**Gallus gallus SERPINB14 (Ovalbumin)**

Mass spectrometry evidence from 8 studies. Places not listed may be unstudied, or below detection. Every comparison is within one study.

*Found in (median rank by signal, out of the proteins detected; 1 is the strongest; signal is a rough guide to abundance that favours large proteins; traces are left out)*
- egg vitelline membrane; #7 of 120 (1 study)
- brain; #90 of 6300 (1 study)
- egg yolk; #14 of 58 (1 study)
- skeletal muscle; #340 of 1000 (1 study)
- DT40 cells; #2100 of 4100 (1 study)

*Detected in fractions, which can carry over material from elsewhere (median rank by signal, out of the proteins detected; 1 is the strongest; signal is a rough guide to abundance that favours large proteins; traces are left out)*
- wastewater, soluble fraction (Homo sapiens with Sus scrofa with Gallus gallus with Bos taurus with Rattus norvegicus with Mus musculus); #2 of 620 (1 study)
- egg yolk, extracellular vesicles; #140 of 490 (1 study)

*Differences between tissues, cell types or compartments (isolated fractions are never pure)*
- migrasomes (collagen) vs cell body [Gallus gallus embryo cells]: 2.3× higher (n=3)